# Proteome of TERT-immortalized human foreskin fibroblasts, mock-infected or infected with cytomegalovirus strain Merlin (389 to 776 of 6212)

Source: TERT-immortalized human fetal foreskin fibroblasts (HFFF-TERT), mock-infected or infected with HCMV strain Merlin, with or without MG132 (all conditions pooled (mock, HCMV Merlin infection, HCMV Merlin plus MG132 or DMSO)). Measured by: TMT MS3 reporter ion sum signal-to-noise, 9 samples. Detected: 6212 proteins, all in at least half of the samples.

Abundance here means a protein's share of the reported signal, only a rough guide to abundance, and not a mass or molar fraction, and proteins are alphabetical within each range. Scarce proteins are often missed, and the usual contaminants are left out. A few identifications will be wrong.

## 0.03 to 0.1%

| gene | matched species |
| --- | --- |
| ABCE1 | Homo sapiens |
| ABCF1 | Homo sapiens |
| ABCF2 | Homo sapiens |
| ACAA2 | Homo sapiens |
| ACADM | Homo sapiens |
| ACADVL | Homo sapiens |
| ACAT1 | Homo sapiens |
| ACTR2 | Homo sapiens |
| ACTR3 | Homo sapiens |
| AHCTF1 | Homo sapiens |
| AHCY | Homo sapiens |
| AKAP13 | Homo sapiens |
| AKAP9 | Homo sapiens |
| ALDH1B1 | Homo sapiens |
| ALDH9A1 | Homo sapiens |
| ANXA11 | Homo sapiens |
| ANXA4 | Homo sapiens |
| AP1G1 | Homo sapiens |
| AP1M1 | Homo sapiens |
| ARID1A | Homo sapiens |
| ARMCX3 | Homo sapiens |
| ASCC3 | Homo sapiens |
| ATIC | Homo sapiens |
| ATP13A1 | Homo sapiens |
| ATP2B1 | Homo sapiens |
| BCAP31 | Homo sapiens |
| BIRC6 | Homo sapiens |
| BOD1L1 | Homo sapiens |
| BZW1 | Homo sapiens |
| CACYBP | Homo sapiens |
| CAD | Homo sapiens |
| CAP2 | Homo sapiens |
| CAPN1 | Homo sapiens |
| CAPZB | Homo sapiens |
| CCAR1 | Homo sapiens |
| CCDC47 | Homo sapiens |
| CD109 | Homo sapiens |
| CD44 | Homo sapiens |
| CDC42BPA | Homo sapiens |
| CDC42BPB | Homo sapiens |
| CDC5L | Homo sapiens |
| CFL2 | Homo sapiens |
| CHD3 | Homo sapiens |
| CLIC1 | Homo sapiens |
| CNN2 | Homo sapiens |
| CNN3 | Homo sapiens |
| CNOT1 | Homo sapiens |
| COL1A2 | Homo sapiens |
| COL3A1 | Homo sapiens |
| COL5A1 | Homo sapiens |
| COLGALT1 | Homo sapiens |
| COPS2 | Homo sapiens |
| COPS4 | Homo sapiens |
| CTNNB1 | Homo sapiens |
| CTSB | Homo sapiens |
| CTTN | Homo sapiens |
| CUL1 | Homo sapiens |
| CUL5 | Homo sapiens |
| CYB5R3 | Homo sapiens |
| CYCS | Homo sapiens |
| DCTN1 | Homo sapiens |
| DDX24 | Homo sapiens |
| DDX46 | Homo sapiens |
| DDX6 | Homo sapiens |
| DHX15 | Homo sapiens |
| DHX30 | Homo sapiens |
| DIAPH1 | Homo sapiens |
| DIDO1 | Homo sapiens |
| DLST | Homo sapiens |
| DNAJA2 | Homo sapiens |
| DNMT1 | Homo sapiens |
| DOCK1 | Homo sapiens |
| DOCK5 | Homo sapiens |
| DOCK7 | Homo sapiens |
| DPYSL2 | Homo sapiens |
| DSTN | Homo sapiens |
| ECHS1 | Homo sapiens |
| EDC4 | Homo sapiens |
| EEF1B2 | Homo sapiens |
| EIF2S1 | Homo sapiens |
| EIF2S2 | Homo sapiens |
| EIF2S3 | Homo sapiens |
| EIF3B | Homo sapiens |
| EIF3E | Homo sapiens |
| EIF3G | Homo sapiens |
| EIF4A1 | Homo sapiens |
| EIF4A3 | Homo sapiens |
| EIF4B | Homo sapiens |
| EIF4G3 | Homo sapiens |
| EIF5A | Homo sapiens |
| EPB41L2 | Homo sapiens |
| EPPK1 | Homo sapiens |
| ERAP1 | Homo sapiens |
| ERC1 | Homo sapiens |
| ERP29 | Homo sapiens |
| ESYT1 | Homo sapiens |
| ETF1 | Homo sapiens |
| ETFA | Homo sapiens |
| EXOSC10 | Homo sapiens |
| FAM120A | Homo sapiens |
| FARP1 | Homo sapiens |
| FARSB | Homo sapiens |
| FBLN1 | Homo sapiens |
| FBLN2 | Homo sapiens |
| FH | Homo sapiens |
| FHL1 | Homo sapiens |
| FSCN1 | Homo sapiens |
| FTSJ3 | Homo sapiens |
| FUBP1 | Homo sapiens |
| FUBP3 | Homo sapiens |
| FYCO1 | Homo sapiens |
| G3BP1 | Homo sapiens |
| G6PD | Homo sapiens |
| GALNT2 | Homo sapiens |
| GCC2 | Homo sapiens |
| GEMIN5 | Homo sapiens |
| GFPT1 | Homo sapiens |
| GLS | Homo sapiens |
| GMPS | Homo sapiens |
| GPD2 | Homo sapiens |
| GPI | Homo sapiens |
| GSPT1 | Homo sapiens |
| GSTO1 | Homo sapiens |
| H3C1 | Homo sapiens |
| HARS1 | Homo sapiens |
| HDGF | Homo sapiens |
| HEXB | Homo sapiens |
| HNRNPA1 | Homo sapiens |
| HNRNPD | Homo sapiens |
| HNRNPH1 | Homo sapiens |
| HOOK3 | Homo sapiens |
| HP1BP3 | Homo sapiens |
| HSPA2 | Homo sapiens |
| HSPA6 | Homo sapiens |
| HSPE1 | Homo sapiens |
| IARS2 | Homo sapiens |
| IDH1 | Homo sapiens |
| IFI16 | Homo sapiens |
| IFIT3 | Homo sapiens |
| IGF2BP2 | Homo sapiens |
| IGF2BP3 | Homo sapiens |
| ILF2 | Homo sapiens |
| ILK | Homo sapiens |
| ILVBL | Homo sapiens |
| IPO7 | Homo sapiens |
| IRS1 | Human cytomegalovirus |
| JUP | Homo sapiens |
| KARS1 | Homo sapiens |
| KLC1 | Homo sapiens |
| KRT18 | Homo sapiens |
| LAMB1 | Homo sapiens |
| LAMB2 | Homo sapiens |
| LAP3 | Homo sapiens |
| LARP1 | Homo sapiens |
| LASP1 | Homo sapiens |
| LETM1 | Homo sapiens |
| LMAN2 | Homo sapiens |
| LONP1 | Homo sapiens |
| LOXL2 | Homo sapiens |
| LRRC47 | Homo sapiens |
| LRRC59 | Homo sapiens |
| LTA4H | Homo sapiens |
| LUZP1 | Homo sapiens |
| MAPRE1 | Homo sapiens |
| MARS1 | Homo sapiens |
| MCM3 | Homo sapiens |
| MCM5 | Homo sapiens |
| MCM6 | Homo sapiens |
| MCM7 | Homo sapiens |
| MCP | Human cytomegalovirus |
| MFGE8 | Homo sapiens |
| MIA3 | Homo sapiens |
| MME | Homo sapiens |
| MPRIP | Homo sapiens |
| MRC2 | Homo sapiens |
| MSH6 | Homo sapiens |
| MTDH | Homo sapiens |
| MTHFD1L | Homo sapiens |
| MTOR | Homo sapiens |
| MTREX | Homo sapiens |
| MYBBP1A | Homo sapiens |
| MYCBP2 | Homo sapiens |
| MYL6 | Homo sapiens |
| MYO18A | Homo sapiens |
| MYO1B | Homo sapiens |
| MYO1E | Homo sapiens |
| MYO6 | Homo sapiens |
| MYO9B | Homo sapiens |
| NAA15 | Homo sapiens |
| NAMPT | Homo sapiens |
| NANS | Homo sapiens |
| NARS1 | Homo sapiens |
| NBAS | Homo sapiens |
| NDUFS1 | Homo sapiens |
| NIBAN2 | Homo sapiens |
| NNMT | Homo sapiens |
| NOP2 | Homo sapiens |
| NOP56 | Homo sapiens |
| NPEPPS | Homo sapiens |
| NSUN2 | Homo sapiens |
| NUP133 | Homo sapiens |
| NUP153 | Homo sapiens |
| NUP214 | Homo sapiens |
| NUP93 | Homo sapiens |
| NUP98 | Homo sapiens |
| OGT | Homo sapiens |
| OLA1 | Homo sapiens |
| OPA1 | Homo sapiens |
| P3H1 | Homo sapiens |
| P4HA2 | Homo sapiens |
| PABPC1 | Homo sapiens |
| PALLD | Homo sapiens |
| PALM2AKAP2 | Homo sapiens |
| PAPSS1 | Homo sapiens |
| PARK7 | Homo sapiens |
| PBRM1 | Homo sapiens |
| PCBP1 | Homo sapiens |
| PCK2 | Homo sapiens |
| PCM1 | Homo sapiens |
| PCNA | Homo sapiens |
| PDIA6 | Homo sapiens |
| PDLIM1 | Homo sapiens |
| PDS5A | Homo sapiens |
| PEAK1 | Homo sapiens |
| PGAM1 | Homo sapiens |
| PGD | Homo sapiens |
| PHB2 | Homo sapiens |
| PHGDH | Homo sapiens |
| PITRM1 | Homo sapiens |
| PLIN3 | Homo sapiens |
| PLOD2 | Homo sapiens |
| PLXNB2 | Homo sapiens |
| PNPT1 | Homo sapiens |
| POLR2B | Homo sapiens |
| PPFIBP1 | Homo sapiens |
| PPP1CC | Homo sapiens |
| PPP2R1A | Homo sapiens |
| PRDX4 | Homo sapiens |
| PRDX5 | Homo sapiens |
| PRDX6 | Homo sapiens |
| PREP | Homo sapiens |
| PRMT1 | Homo sapiens |
| PSMA6 | Homo sapiens |
| PSMA7 | Homo sapiens |
| PSMC4 | Homo sapiens |
| PSMC5 | Homo sapiens |
| PSMC6 | Homo sapiens |
| PSMD12 | Homo sapiens |
| PSMD13 | Homo sapiens |
| PSMD3 | Homo sapiens |
| PSME1 | Homo sapiens |
| PTBP1 | Homo sapiens |
| PTGS1 | Homo sapiens |
| PTK7 | Homo sapiens |
| QARS1 | Homo sapiens |
| RAB1A | Homo sapiens |
| RAB7A | Homo sapiens |
| RACK1 | Homo sapiens |
| RAI14 | Homo sapiens |
| RANGAP1 | Homo sapiens |
| RBBP7 | Homo sapiens |
| RBM28 | Homo sapiens |
| RBMX | Homo sapiens |
| RCN1 | Homo sapiens |
| RNF20 | Homo sapiens |
| RNPEP | Homo sapiens |
| ROCK1 | Homo sapiens |
| RPL10 | Homo sapiens |
| RPL18 | Homo sapiens |
| RPL23 | Homo sapiens |
| RPL23A | Homo sapiens |
| RPL27 | Homo sapiens |
| RPL35A | Homo sapiens |
| RPL7 | Homo sapiens |
| RPL8 | Homo sapiens |
| RPLP2 | Homo sapiens |
| RPS10 | Homo sapiens |
| RPS11 | Homo sapiens |
| RPS12 | Homo sapiens |
| RPS13 | Homo sapiens |
| RPS17 | Homo sapiens |
| RPS18 | Homo sapiens |
| RPS19 | Homo sapiens |
| RPS4X | Homo sapiens |
| RPS4Y1 | Homo sapiens |
| RPS7 | Homo sapiens |
| RPS8 | Homo sapiens |
| RPSA | Homo sapiens |
| RSL1D1 | Homo sapiens |
| RUVBL1 | Homo sapiens |
| RUVBL2 | Homo sapiens |
| S100A11 | Homo sapiens |
| SACS | Homo sapiens |
| SAFB2 | Homo sapiens |
| SARS1 | Homo sapiens |
| SART3 | Homo sapiens |
| SEC16A | Homo sapiens |
| SEC23IP | Homo sapiens |
| SEC63 | Homo sapiens |
| SEPTIN11 | Homo sapiens |
| SEPTIN2 | Homo sapiens |
| SEPTIN7 | Homo sapiens |
| SEPTIN8 | Homo sapiens |
| SF3A1 | Homo sapiens |
| SHMT2 | Homo sapiens |
| SLC25A24 | Homo sapiens |
| SLC25A3 | Homo sapiens |
| SLC25A4 | Homo sapiens |
| SLC25A5 | Homo sapiens |
| SLC3A2 | Homo sapiens |
| SMARCA1 | Homo sapiens |
| SMC2 | Homo sapiens |
| SMCHD1 | Homo sapiens |
| SNRNP70 | Homo sapiens |
| SNX1 | Homo sapiens |
| SNX9 | Homo sapiens |
| SON | Homo sapiens |
| SRP54 | Homo sapiens |
| SRP72 | Homo sapiens |
| SRPRA | Homo sapiens |
| SRRM2 | Homo sapiens |
| SRRT | Homo sapiens |
| SRSF1 | Homo sapiens |
| SSRP1 | Homo sapiens |
| STAT3 | Homo sapiens |
| STRAP | Homo sapiens |
| SUCLG2 | Homo sapiens |
| SUPT5H | Homo sapiens |
| SVIL | Homo sapiens |
| SYNE2 | Homo sapiens |
| TARS1 | Homo sapiens |
| TCERG1 | Homo sapiens |
| TCOF1 | Homo sapiens |
| TGFBI | Homo sapiens |
| TGM2 | Homo sapiens |
| TIMM44 | Homo sapiens |
| TJP1 | Homo sapiens |
| TMEM214 | Homo sapiens |
| TMOD3 | Homo sapiens |
| TMX3 | Homo sapiens |
| TNPO1 | Homo sapiens |
| TNS1 | Homo sapiens |
| TNS3 | Homo sapiens |
| TOMM70 | Homo sapiens |
| TOP2A | Homo sapiens |
| TP53BP1 | Homo sapiens |
| TPM1 | Homo sapiens |
| TPT1 | Homo sapiens |
| TRAP1 | Homo sapiens |
| TRIO | Homo sapiens |
| TUBB | Homo sapiens |
| TWF2 | Homo sapiens |
| TXN | Homo sapiens |
| TXNRD1 | Homo sapiens |
| UBR5 | Homo sapiens |
| UBTF | Homo sapiens |
| UCHL1 | Homo sapiens |
| UFL1 | Homo sapiens |
| UGP2 | Homo sapiens |
| UL122 | Human cytomegalovirus |
| UQCRC2 | Homo sapiens |
| US22 | Human cytomegalovirus |
| USP7 | Homo sapiens |
| UTP20 | Homo sapiens |
| VAPA | Homo sapiens |
| VAT1 | Homo sapiens |
| VDAC2 | Homo sapiens |
| VDAC3 | Homo sapiens |
| WARS1 | Homo sapiens |
| WASHC2A | Homo sapiens |
| XRN2 | Homo sapiens |
| YLPM1 | Homo sapiens |
| YWHAG | Homo sapiens |
| YWHAZ | Homo sapiens |
| ZC3HAV1 | Homo sapiens |

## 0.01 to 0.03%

• AP1B1
• COMT
• DLAT
• FXR1
• GLRX3
• HIP1
• ITGA5
• LRPAP1
• PC
• PDHB
• SART1
• TMPO
• XPO5